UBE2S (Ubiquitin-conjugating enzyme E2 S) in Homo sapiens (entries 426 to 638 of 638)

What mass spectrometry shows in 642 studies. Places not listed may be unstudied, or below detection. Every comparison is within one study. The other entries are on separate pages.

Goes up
pitavastatin plus GGPP vs pitavastatin alone, in BRAF-inhibitor resistant cells, in human K029A melanoma cells: 2.1-fold (n=3)
PUM2 siRNA vs non-targeting siRNA, in human KGN granulosa tumor cells: 2.4-fold (n=3)
RUNX1 depletion vs control, in RNA-crosslinked protein interphase (OOPS) from human KU812 cells: 1.4-fold (n=3)
LNCaP prostate cancer cells vs benign RWPE-1 cells, both in MEM, in human LNCaP prostate cancer cells vs human RWPE-1 benign prostate epithelial cells: 1.5-fold (n=3)
squamous cell carcinoma vs adenocarcinoma, in early-stage non-small cell lung cancer tumours: 1.4-fold (n=32)
large cell carcinoma vs adenocarcinoma, in early-stage non-small cell lung cancer tumours: 1.4-fold (n=22)
large cell neuroendocrine carcinoma vs adenocarcinoma, in early-stage non-small cell lung cancer tumours: 2.1-fold (n=10)
classical Hodgkin lymphoma cells vs germinal centre B cells, in laser-microdissected cells from FFPE lymph node tissue of a patient with composite lymphoma: 2.9-fold (n=4, technical repeats)
stimulation (anti-CD3/CD28, IL-12, IL-18, 18 h) vs IL-2 only, in IL-2 expanded human MAIT cells isolated from blood and cultured: 3.1-fold (n=4)
tamoxifen-resistant (TAMR) vs parental, both serum-starved and unstimulated, in human MCF7 breast cancer cells: 1.5-fold (n=3)
Melbourne Medium vs conventional DMEM, both in 2D culture, in human MDA-MB-231 breast cancer cells: 1.9-fold (n=4)
actinomycin D (18 h) vs untreated, in human MDA-MB-231 breast cancer cells: 3.1-fold (n=5)
CX-5461 (18 h) vs untreated, in human MDA-MB-231 breast cancer cells: 2.2-fold (n=5)
CD44 siRNA knockdown vs control, in human MDA-MB-468 breast cancer cells: 1.5-fold (n=3)
talazoparib (50 nM, 48 h) vs DMSO, in human MEL202 uveal melanoma cells with SF3B1 R625G mutation: 1.6-fold (n=3)
talazoparib (50 nM, 48 h) vs DMSO, in human MEL202 R625G-DEG (SF3B1 revertant, degron knock-in) uveal melanoma cells: 1.3-fold (n=2)
ALKAL2 (24 h) vs untreated, in human NB1 neuroblastoma cells: 1.5-fold (n=2)
wheldone (1 µM, 24 h) vs DMSO, in human OV231 ovarian cancer cells: 2.2-fold (n=3)
wheldone (1 µM, 24 h) vs DMSO, in human OV81.2 ovarian cancer cells: 2.1-fold (n=3)
wheldone (1 µM, 24 h) vs DMSO, in human OVCAR3 ovarian cancer cells: 2-fold (n=3)
5 uM brequinar (7 days) vs DMSO, in human PaTu-8902 pancreatic cancer cells: 1.3-fold (n=3)
5 uM brequinar (24 h) vs DMSO, in human PaTu-8988T pancreatic cancer cells: 1.4-fold (n=3)
PC3 prostate cancer cells vs benign RWPE-1 cells, both in MEM, in human PC3 prostate cancer cells vs human RWPE-1 benign prostate epithelial cells: 2.8-fold (n=3)
VZV infection (48 h) vs uninfected, in human SK-N-BE2 neuroblastoma cells: 2-fold (n=12)
DON plus prostratin vs untreated, in human U1 promonocytic cells latently infected with HIV-1: 1.5-fold (n=3)
10 µM ALGERNON (72 h) vs untreated, in human U251 glioblastoma cells: 2-fold (n=3)
temozolomide for 21 days vs untreated, in human U251 glioblastoma cells under continuous temozolomide treatment: 2.1-fold (n=5)
CPSF6 knockdown vs non-silencing control, both at 32 °C, in human U-2 OS osteosarcoma cells: 1.9-fold (n=4)
32 °C vs 37 °C in CPSF6 knockdown cells, in human U-2 OS osteosarcoma cells: 2.5-fold (n=4)
olaparib vs DMSO, both ARH3 knockout with 90 min H2O2, in chromatin fraction of human U2OS ARH3 knockout cells: 1.5-fold (n=4)

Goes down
6 Gy irradiation (48 h) vs untreated, in PBRM1 knockout cells, in human 1BR3-hTERT immortalized fibroblasts: 2.9-fold (n=2)
A922500 (DGAT1 inhibitor, 72 h) vs untreated, in human A375 melanoma cells: 1.6-fold (n=3)
gemcitabine plus JNK-IN-8 vs gemcitabine alone, in human A375 melanoma cells: 1.7-fold (n=3)
vemurafenib (24 h) vs untreated, in human A375 melanoma cells: 2.5-fold (n=3)
riboflavin-deficient vs 1 µM riboflavin medium, 144 h, in human A375 melanoma cells: 1.8-fold (n=5)
gefitinib (24 h) vs untreated, both with control siRNA, in human A431 epidermoid carcinoma cells: 1.4-fold (n=3)
gefitinib (48 h) vs untreated, both with control siRNA, in human A431 epidermoid carcinoma cells: 1.8-fold (n=3)
gefitinib (48 h) vs untreated, both with BCL6 siRNA, in human A431 epidermoid carcinoma cells: 1.5-fold (n=3)
PR8 virus with NS1 F103/M106 infection vs mock, in human A549 cells: 1.8-fold (n=6)
RTCB knockout vs non-targeting control, both pre-treated with interferon alpha, in human A549 lung adenocarcinoma cells pre-treated with interferon alpha: 2.9-fold (n=4)
bleomycin (60 ug/mL, 72 h) vs DMSO control, in human A549 lung adenocarcinoma cells: 2.2-fold (n=5)
A. baumannii outer membrane vesicles (100 μg/ml, 3 h) vs PBS, in human A549 lung epithelial cells: 1.3-fold (n=5)
dexamethasone (1 µM, 48 h) vs untreated, in human A549 lung adenocarcinoma cells: 3.9-fold (n=4)
cisplatin vs dimethylformamide vehicle, in human A549 lung carcinoma cells: 1.6-fold (n=5)
tubercidin vs DMSO, SARS-CoV-2 infected, in human A549-ACE2 cells: 1.5-fold (n=4)
doxycycline-induced EWSR1-FLI1 knockdown vs untreated, in human A673 Ewing sarcoma cells with doxycycline-inducible EWSR1-FLI1 shRNA: 2.2-fold (n=3)
LPS (24 h) vs untreated, in differentiated polarized monolayers of human ARPE-19 cells: 1.4-fold (n=3)
MitoQ vs untreated, in human BE(2)-C MYCN-amplified neuroblastoma cells: 2-fold (n=3)
24 h after induction vs uninduced, both DMSO vehicle, in chromatin fraction of human BLaER1 cells: 1.5-fold (n=3)
novel reassortant OROV infection vs mock, in brain organoids derived from human induced pluripotent stem cells: quantified only in Mock (n=3)
tazemetostat vs DMSO, wild-type HIV-1 infection, in human CD4+ T cells infected in vitro with wild-type HIV-1: 2.2-fold (n=6)
day 25 vs day 0 of differentiation, in human cerebral organoids derived from stem cells: 2.1-fold (n=4)
day 43 vs day 0 of differentiation, in human cerebral organoids derived from stem cells: 2.2-fold (n=4)
day 70 vs day 0 of differentiation, in human cerebral organoids derived from stem cells: 2.7-fold (n=4)
day 120 vs day 0 of differentiation, in human cerebral organoids derived from stem cells: 2.9-fold (n=4)
doxycycline-induced EWSR1-FLI1 knockdown vs untreated, in human CHLA-10 Ewing sarcoma cells with doxycycline-inducible EWSR1-FLI1 shRNA: 1.9-fold (n=3)
cortical organoids (IDMA medium) vs undifferentiated iPSCs, in 10-week cortical organoids differentiated from human induced pluripotent stem cells vs human induced pluripotent stem cells (UCLiOO017-A-1 line): 21-fold (n=3)
Torin vs DMSO, in cultured human cells (FamC set): 2.1-fold (n=4)
Torin vs DMSO, in cultured human cells (FamB set): 2.3-fold (n=4)
14 days of differentiation (PBS) vs undifferentiated, in human neural stem cells differentiated in culture for 14 days vs human neural stem cells in culture: 1.7-fold (n=3)
miR-497-5p mimic vs negative control mimic, in human DLD-1 colorectal cancer cells: 1.6-fold (n=3)
GC7 vs untreated, in human DU145 prostate cancer cells: 2.1-fold (n=3)
embryoid bodies vs iPSCs, in embryoid bodies differentiated from human hi12 iPSCs vs human hi12 induced pluripotent stem cells: 1.6-fold (n=3)
embryoid body differentiation vs undifferentiated stem cells, in embryoid bodies differentiated from human H9 embryonic stem cells vs human H9 embryonic stem cells: 2-fold (n=3)
embryoid body differentiation vs undifferentiated stem cells, in embryoid bodies differentiated from human HS980 embryonic stem cells vs human HS980 embryonic stem cells: 3-fold (n=3)
orthochromatic stage vs polychromatophilic stage, in FACS-sorted erythroid cells from in vitro differentiation of human CD34+ hematopoietic stem and progenitor cells: 3.2-fold (n=4)
doxycycline-induced EWSR1-FLI1 knockdown vs untreated, in human EW-1 Ewing sarcoma cells with doxycycline-inducible EWSR1-FLI1 shRNA: 1.6-fold (n=3)
doxycycline-induced EWSR1-FLI1 knockdown vs untreated, in human EW-22 Ewing sarcoma cells with doxycycline-inducible EWSR1-FLI1 shRNA: 2.2-fold (n=3)
doxycycline-induced EWSR1-ERG knockdown vs untreated, in human EW-3 Ewing sarcoma cells with doxycycline-inducible EWSR1-ERG shRNA: 2-fold (n=3)
5 µM FRB44 vs untreated, in patient-derived GNS166 glioma stem cells cultured as adherent neural stem cell cultures: 1.9-fold (n=4)
5 µM FRB56 vs untreated, in patient-derived GNS166 glioma stem cells cultured as adherent neural stem cell cultures: 1.7-fold (n=4)
YRDC knockdown vs control knockdown, both in high threonine medium, in human GSC456 glioblastoma stem cells: 1.5-fold (n=4)
gefitinib-resistant HCC827/GR vs parental HCC827, in human HCC827 lung adenocarcinoma cells: 5.7-fold (n=3)
TGFB1 (10 ng/mL, 48 h) vs untreated, in human HCCLM3 hepatocellular carcinoma cells: 2.2-fold (n=3)
miR-195-5p mimic vs negative control mimic, in human HCT116 colorectal cancer cells: 2.5-fold (n=3)
miR-497-5p mimic vs negative control mimic, in human HCT116 colorectal cancer cells: 3-fold (n=3)
MRPS27 knockout vs wild type, in human HEK293 cells: 3.5-fold (n=4)
MRPS31 knockout vs wild type, in human HEK293 cells: 2.9-fold (n=4)
BI03058451 (1 µM, 24 h) vs DMSO, in human HEK293 cells: 2.1-fold (n=3)
cycloheximide (100 µg/ml, 24 h) vs DMSO, in human HEK293 cells: 2.5-fold (n=3)
CC-885 (1 µM, 24 h) vs DMSO, in human HEK293 cells: 2.1-fold (n=3)
doxycycline-induced SPG7 E409Q vs uninduced (DMSO), in human HEK cells with inducible His-tagged SPG7: 1.7-fold (n=5)
MVA infection with cytosine arabinoside (18 h) vs mock-infected, in human HFFF-TERT telomerase-immortalised foreskin fibroblasts: 1.9-fold (n=2)
sodium butyrate (0.5 mM, 5 days) vs undifferentiated, in human HL-60 clone 15 cells: 1.9-fold (n=4)
sodium butyrate plus IL-5 (5 days) vs undifferentiated, in human HL-60 clone 15 cells: 1.6-fold (n=4)
miR-940 overexpression vs control pre-miR transfection, in human HT-1080 fibrosarcoma cells: 2.9-fold (n=4)
PHD2 and GSTP1 double knockout vs control, in human HT29 colorectal cancer cells: 2.1-fold (n=3)
ionizing radiation-induced senescence vs proliferating cells, in human hTERT RPE-1 retinal pigment epithelial cells: 4.3-fold (n=4)
hypoxia (24 h) vs normoxia, both vehicle control, in human HUVEC-CS endothelial cells cultured in SILAC medium: 12-fold (n=3)
day 7 vs day 0 of differentiation, in human imBMEP-A immortalized bone marrow erythroid progenitor cells: 4.8-fold (n=8)
replicative senescent vs proliferative, in NP-40-soluble fraction of human IMR90 lung fibroblasts: 2.4-fold (n=4)
replicative senescent vs proliferative, both ATP-supplemented, in NP-40-soluble fraction of human IMR90 lung fibroblasts: 2.2-fold (n=4)
replicative senescent vs proliferative, in total lysate of human IMR90 lung fibroblasts: 2-fold (n=4)
Inflachromene (5 days) vs untreated, in proliferative early-passage human IMR90 lung fibroblasts: 3.2-fold (n=3)
serum starvation (0.01% FBS, 1 day) vs complete medium, in proliferative early-passage human IMR90 lung fibroblasts: 5.9-fold (n=3)
hydrogen peroxide (2 h, lysed 24 h later) vs untreated, in proliferative early-passage human IMR90 lung fibroblasts: 2.1-fold (n=3)
replicative senescence vs proliferative cells, in human IMR90 lung fibroblasts: 1.9-fold (n=4)
induced hepatocytes vs iPSCs, both control, in induced hepatocytes differentiated from human iPSCs in culture vs human induced pluripotent stem cells: quantified only in iPSC control (n=5)
Ngn2-induced neurons (18 days) vs hiPSCs, in human hiPSC-derived Ngn2-induced neurons vs human hiPSCs: 9.5-fold (n=2)
day 2 vs day 0 of neuronal differentiation, in H9 human embryonic stem cells differentiating into induced neurons by NGN2 induction: 1.3-fold (n=2)
day 4 vs day 0 of neuronal differentiation, in H9 human embryonic stem cells differentiating into induced neurons by NGN2 induction: 3.1-fold (n=2)
day 6 vs day 0 of neuronal differentiation, in H9 human embryonic stem cells differentiating into induced neurons by NGN2 induction: 2.5-fold (n=2)
day 8 vs day 0 of neuronal differentiation, in H9 human embryonic stem cells differentiating into induced neurons by NGN2 induction: 3.1-fold (n=2); this study has 2 more such comparisons
9 days of differentiation vs undifferentiated iPSCs, in human iPSC-derived NGN2-induced glial-free excitatory neurons (igNeurons) differentiated from iPSCs: quantified only in iPSC day 0 (n=3)
day 7 of neuronal induction vs undifferentiated iPSCs, in human iPSC-derived cells carrying doxycycline-inducible NGN2, cultured feeder-free: 8.7-fold (n=3)
day 14 of neuronal induction vs undifferentiated iPSCs, in human iPSC-derived cells carrying doxycycline-inducible NGN2, cultured feeder-free: 9.7-fold (n=3)
day 60 vs day 5 of maturation, wild type, in human iPSC-derived cardiomyocytes: quantified only in WT day 5 (n=3)
day 17 of differentiation vs day 0, in human induced pluripotent stem cells differentiated into keratinocytes in culture: 8.5-fold (n=5)
day 3 of neuronal differentiation vs undifferentiated iPSCs, in human KOLF2.1J iPSCs differentiated into neurons in culture: 2.5-fold (n=5)
day 7 of neuronal differentiation vs undifferentiated iPSCs, in human KOLF2.1J iPSCs differentiated into neurons in culture: 14-fold (n=5)
day 10 of neuronal differentiation vs undifferentiated iPSCs, in human KOLF2.1J iPSCs differentiated into neurons in culture: 14-fold (n=5)
day 14 of neuronal differentiation vs undifferentiated iPSCs, in human KOLF2.1J iPSCs differentiated into neurons in culture: 18-fold (n=5); this study has 2 more such comparisons
day 5 vs day 0 of doxycycline-induced NGN3 differentiation, in human NGN3-inducible iPSC-derived neurons (NGN3m line) differentiated in culture: 5.5-fold (n=3)
day 5 vs day 3 of doxycycline-induced NGN3 differentiation, in human NGN3-inducible iPSC-derived neurons (NGN3m line) differentiated in culture: 3.5-fold (n=3)
day 4 of differentiation vs day 0 iPSCs, in human Ff-I01 iPSCs differentiated into hepatocyte-like cells in 2D culture: 2.4-fold (n=2)
day 7 of differentiation vs day 0 iPSCs, in human Ff-I01 iPSCs differentiated into hepatocyte-like cells in 2D culture: 2.9-fold (n=3)
day 9 of differentiation vs day 0 iPSCs, in human Ff-I01 iPSCs differentiated into hepatocyte-like cells in 2D culture: 3.9-fold (n=3)
day 11 of differentiation vs day 0 iPSCs, in human Ff-I01 iPSCs differentiated into hepatocyte-like cells in 2D culture: 6.7-fold (n=3); this study has 3 more such comparisons
pitavastatin (24 h) vs DMSO, in BRAF-inhibitor resistant cells, in human K029A melanoma cells: 2.4-fold (n=3)
pitavastatin (24 h) vs DMSO, in LacZ-expressing cells, in chronically BRAF-inhibitor adapted human K029A melanoma cells: 1.6-fold (n=3)
PMA vs untreated, in SNORD91A-inactivated cells, in human K562 cells with SNORD91A gene inactivated: quantified only in SNORD91A KO untreated (n=4)
100 nM CG-428 (2 h) vs DMSO, in human KM-12 colorectal cancer cells: 1.6-fold (n=3)
10 nM R1881 vs ethanol vehicle, in human LNCaP cells grown in charcoal-stripped serum medium: 3.9-fold (n=3)
compound T (48 h) vs DMSO, in human LNCaP cells: 10-fold (n=3)
day 15 of differentiation vs day 0, wild type, in human LUHMES cells differentiated towards neurons in culture: 8.7-fold (n=3)
TGF-β1 (10 days) vs untreated, in human MCF10A cells: 1.5-fold (n=2)
STARD7 shRNA knockdown vs control shRNA, in human MCF7 breast cancer cells: 3.1-fold (n=3)
long-term estrogen-deprived (LTED) cells in their own estrogen-free medium vs parental cells in normal medium, in human MCF7 breast cancer cells: 1.7-fold (n=3)
long-term estrogen deprivation vs parental regular medium, in human MCF7 breast cancer cells: 1.7-fold (n=3)
CD44 siRNA knockdown vs control, in human MDA-MB-231 breast cancer cells: 1.6-fold (n=3)
palbociclib (7 days) vs DMSO, in serum-containing medium, in human MDA-MB-231 breast cancer cells: 4.3-fold (n=2)
palbociclib (7 days) vs DMSO, serum-free medium for the last 24 h, in human MDA-MB-231 breast cancer cells: 3.2-fold (n=3)
palbociclib (7 days) vs DMSO, in serum-free culture medium of human MDA-MB-231 breast cancer cells: 1.5-fold (n=3)
radioresistant vs parental (radiosensitive), in human MDA-MB-231 triple-negative breast cancer cells: 2.1-fold (n=3)
wild-type FLI1 overexpression vs empty vector, in human MEG-01 megakaryoblastic cells: 1.5-fold (n=4)
doxycycline-induced EWSR1-FLI1 knockdown vs untreated, in human MHH-ES-1 Ewing sarcoma cells with doxycycline-inducible EWSR1-FLI1 shRNA: 3.6-fold (n=3)
JPH203 vs untreated, in human MIA PaCa-2 pancreatic cancer cells: 1.4-fold (n=3)
palbociclib (24 h) vs DMSO, in human MM.1S multiple myeloma cells: 1.7-fold (n=2)
YKL-06-102 (24 h) vs DMSO, in human MM.1S multiple myeloma cells: 1.6-fold (n=2)
dexamethasone vs solvent control, in human MM1.S multiple myeloma cells: 2.1-fold (n=4)
dexamethasone plus spironolactone 10 µM vs solvent control, in human MM1.S multiple myeloma cells: 1.8-fold (n=4)
E14 (1 µM, 18 h) vs DMSO, in human MM.1S multiple myeloma cells: 2.5-fold (n=4)
PMA (96 h) vs untreated, in human MO3.13 oligodendroglial cell line: 1.6-fold (n=3)
100 nM crenolanib vs DMSO control, in human MOLM-14 acute myeloid leukemia cells: 1.8-fold (n=3)
crenolanib plus HPI-1 combination vs DMSO control, in human MOLM-14 acute myeloid leukemia cells: 1.7-fold (n=3)
doxycycline-induced CDS2 knockout vs DMSO vehicle, in human MP41 uveal melanoma cells expressing Cas9 with a doxycycline-inducible CDS2 sgRNA: 1.3-fold (n=3)
ALKAL2 with lorlatinib vs ALKAL2 alone, 24 h, in human NB1 neuroblastoma cells: 2.2-fold (n=2)
IFN-γ (24 h) vs no IFN-γ, both with PTP4A1 siRNA, in human NCI-H1944 lung adenocarcinoma cells: 1.5-fold (n=3)
IFN-γ (48 h) vs no IFN-γ, both with PTP4A1 siRNA, in human NCI-H1944 lung adenocarcinoma cells: 1.5-fold (n=3)
compound T (48 h) vs DMSO, in human NCI-H660 cells: 2.7-fold (n=3)
day 21 neural stem cells vs day 0 iPSCs, in 3D neural stem cell spheroids derived from human SBAD2 iPSCs by neural induction vs human SBAD2 induced pluripotent stem cells: quantified only in hiPSC D0 (n=5)
doxycycline-induced CDS2 knockout vs DMSO vehicle, in human OMM2.5 uveal melanoma cells expressing Cas9 with a doxycycline-inducible CDS2 sgRNA: 2.6-fold (n=3)
RMC-7977 (24 h) vs DMSO, in human PANC-1 pancreatic cancer cells: 2.1-fold (n=3)
RMC-7977 (168 h) vs DMSO, in human PANC-1 pancreatic cancer cells: 3.3-fold (n=3)
sotorasib (3 days) vs DMSO, in human pancreatic ductal adenocarcinoma cells: 1.6-fold (n=3)
JWJ-01-306 (3 days) vs DMSO, in human pancreatic ductal adenocarcinoma cells: 1.6-fold (n=3)
day 59 duct-like organoids vs day 13 pancreatic progenitors, in pancreatic cells differentiated in vitro from human embryonic stem cell line HUES8: 1.5-fold (n=3)
compound T (48 h) vs DMSO, in human PC3 cells: 15-fold (n=3)
β-boswellic acid (50 µM, 48 h) vs untreated, in human PC-3 prostate cancer cells: 3.1-fold (n=3)
doxycycline-induced EWSR1-FLI1 knockdown vs untreated, in human POE Ewing sarcoma cells with doxycycline-inducible EWSR1-FLI1 shRNA: 1.7-fold (n=3)
doxycycline-induced EWSR1-FLI1 knockdown vs untreated, in human RD-ES Ewing sarcoma cells with doxycycline-inducible EWSR1-FLI1 shRNA: 2.3-fold (n=3)
day 3 vs day 0 of neuronal induction, 2D culture, in human ReNcell neural stem cells differentiated into neurons: 8.5-fold (n=2)
day 8 vs day 0 of neuronal induction, 2D culture, in human ReNcell neural stem cells differentiated into neurons: 7.1-fold (n=2)
day 18 vs day 0 of neuronal induction, 2D culture, in human ReNcell neural stem cells differentiated into neurons: 4.8-fold (n=2)
day 3 vs day 0 of neuronal induction, 3D culture, in human ReNcell neural stem cells differentiated into neurons: 2.5-fold (n=2); this study has 2 more such comparisons
retinoic acid (7 days) vs vehicle, in human SH-SY5Y neuroblastoma cells: quantified only in vehicle 7 d (n=3)
differentiated vs undifferentiated, wild type, in human SH-SY5Y neuroblastoma cells: 2.2-fold (n=3)
heterozygous USP7 knockout vs wild type, differentiated, in human SH-SY5Y neuroblastoma cells: 2.2-fold (n=3)
FT671 vs DMSO, undifferentiated, in human SH-SY5Y neuroblastoma cells: 1.8-fold (n=3)
retinoic acid in 10% FBS for 6 days vs undifferentiated, in human SH-SY5Y neuroblastoma cells: 1.8-fold (n=3)
retinoic acid then retinoic acid plus TPA in 10% FBS for 6 days vs undifferentiated, in human SH-SY5Y neuroblastoma cells: 4.4-fold (n=3)
retinoic acid then retinoic acid plus TPA in 3% FBS for 6 days vs undifferentiated, in human SH-SY5Y neuroblastoma cells: 2.5-fold (n=3)
differentiation for 10 days vs undifferentiated, wild type, in human SH-SY5Y neuroblastoma cells: 12-fold (n=3)
doxycycline-induced EWSR1-FLI1 knockdown vs untreated, in human SK-ES-1 Ewing sarcoma cells with doxycycline-inducible EWSR1-FLI1 shRNA: 1.9-fold (n=3)
8 days vs 0 min of differentiation, in human pluripotent stem cells differentiating into cerebral organoids: 1.3-fold (n=4)
FB23-2 (8 µM, 24 h) vs DMSO, in patient-derived SU-DIPGXIII diffuse midline glioma cells: quantified only in DMSO control (n=3)
hypoxia vs normoxia, both at pH 7.4, in human SW1222 colorectal cancer cells: 1.7-fold (n=3)
hypoxia vs normoxia, both at pH 6.4, in human SW1222 colorectal cancer cells: 3.6-fold (n=3)
acidic pH 6.4 vs pH 7.4, both in hypoxia, in human SW1222 colorectal cancer cells: 2.9-fold (n=3)
SW620 vs SW480 cells, in human SW620 colorectal adenocarcinoma cells vs human SW480 colorectal adenocarcinoma cells: 2.6-fold (n=3)
Semliki Forest virus infection vs mock, in human THP-1 cells: 2.2-fold (n=4)
MVA infection (4 h) vs mock-infected (4 h), in PMA-differentiated human THP-1 macrophages: 2.8-fold (n=2)
MVA infection (12 h) vs mock-infected (12 h), in PMA-differentiated human THP-1 macrophages: 7.3-fold (n=2)
MVA infection with cytosine arabinoside (12 h) vs mock-infected (12 h), in PMA-differentiated human THP-1 macrophages: 5.2-fold (n=2)
2% DMSO vs N2B27 medium without DMSO, in human naive pluripotent stem cells differentiated in 2D culture toward trophectoderm: 2.8-fold
Nutlin-3a (24 h) vs DMSO, in parental cells, in human U2OS osteosarcoma cells: 4.1-fold (n=10)
Nutlin-3a (24 h) vs DMSO, in RFX7 knock-out cells, in human U2OS osteosarcoma cells: 5-fold (n=10)
TA shRNA knockdown vs no knockdown, both with doxycycline for 9 days, in human WaGa Merkel cell carcinoma cells: 8-fold (n=3)
etoposide-resistant WERI-ETOR vs parental WERI-RB1, in human WERI-RB1 retinoblastoma cells: 2-fold (n=5)

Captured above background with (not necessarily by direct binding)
anti-FLAG (FLAG-TCF7L1) pull-down vs IgG control, in chromatin immunoprecipitates from doxycycline-induced human H9-TCF7L1 embryonic stem cells: 9.3-fold (n=3)
RBM42-APEX2 pull-down vs parental control without APEX2, untreated, in streptavidin pull-downs of biotinylated nuclear proteins from human HCT116 cells: quantified only in RBM42-APEX2 untreated (n=3)
ubiquitin bait vs empty beads, in affinity enrichments from human HEK293 cell extracts: 100-fold (n=3)
pS65-ubiquitin bait vs empty beads, in affinity enrichments from human HEK293 cell extracts: 60-fold (n=3)
non-hydrolyzable pS65-ubiquitin bait vs empty beads, in affinity enrichments from human HEK293 cell extracts: 95-fold (n=3)
ubiquitin bait vs empty beads, in affinity enrichments from human SH-SY5Y cell extracts: quantified only in Ub (n=3)
RNF4-TULIP2 pull-down vs RNF4-TULIP2-ΔGG pull-down, in Ni-NTA pull-downs of RNF4-TULIP2 constructs from human U2OS cells: quantified only in RNF4-TULIP2 (n=2)

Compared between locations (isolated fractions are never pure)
nucleus vs cytoplasm in mock-infected cells, in Homo sapiens cultured cells: 3.6-fold lower (n=4)
fibroblasts vs iPSCs, in Homo sapiens: 3.6-fold lower (n=3)
foreskin fibroblasts vs H9 embryonic stem cells, in Homo sapiens: 2.1-fold lower (n=3)
foreskin fibroblasts vs HS980 embryonic stem cells, in Homo sapiens: 2.4-fold lower (n=3)
immortalized HCMEC/D3 cells vs primary HBMVEC, in Homo sapiens: 2-fold higher (n=3)
HCT116 vs HCT15 cells, both with BSA vehicle, in Homo sapiens: 1.8-fold higher (n=6)
HepG2 cells vs PH5CH hepatocytes, in Homo sapiens: 18-fold lower (n=3)
HUVECs vs iPSCs, in Homo sapiens: 3.8-fold lower (n=3)
KURAMOCHI vs OVSAHO cells, in Homo sapiens: 2-fold lower (n=6)
KURAMOCHI vs NIHOVCAR3 cells, in Homo sapiens: 1.8-fold lower (n=6)
KURAMOCHI vs CAOV3 cells, in Homo sapiens: 2.7-fold lower (n=6)
hSYN1::dTomato+ neurons vs SOX2::EGFP+ progenitors at day 40, in Homo sapiens: 1.7-fold lower (n=3)
hSYN1::dTomato+ neurons vs SOX2::EGFP+ progenitors at day 60, in Homo sapiens: 1.5-fold lower (n=3)
hSYN1::dTomato+ neurons vs SOX2::EGFP+ progenitors at day 90, in Homo sapiens: 1.7-fold lower (n=3)
hSYN1::dTomato+ neurons vs SOX2::EGFP+ progenitors at day 120, in Homo sapiens: 2-fold lower (n=3)
PC3 vs 22RV1 cells, both vehicle controls in full medium, in Homo sapiens: 2.3-fold lower (n=2)
skull vs pelvis, in Homo sapiens: 1.7-fold lower (n=15)